# Atn1, Atrophin-1 in Rattus norvegicus [P54258]

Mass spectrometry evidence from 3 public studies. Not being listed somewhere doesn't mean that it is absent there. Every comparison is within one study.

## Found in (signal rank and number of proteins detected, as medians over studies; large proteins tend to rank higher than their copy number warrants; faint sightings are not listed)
- PC12 cells [no. 1800 of 3900 (1 study)]

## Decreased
- thapsigargin 200 nM (24 h) vs untreated [rat INS-1E insulinoma cells]: 1.4x (n=2)

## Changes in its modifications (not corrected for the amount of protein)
- S732 and/or S739 and/or S741 phosphorylation (P54258): aripiprazole vs untreated [differentiated rat L6 myotubes]: 3.3x lower (n=4)
- S77 phosphorylation (P54258): hyperosmotic stress vs untreated [differentiated rat L6 myotubes]: 2.1x lower (n=3)
- S79 phosphorylation (P54258): hyperosmotic stress vs untreated [differentiated rat L6 myotubes]: 2.1x lower (n=3)
- S889 phosphorylation (P54258): hyperosmotic stress vs untreated [differentiated rat L6 myotubes]: 1.9x higher (n=3)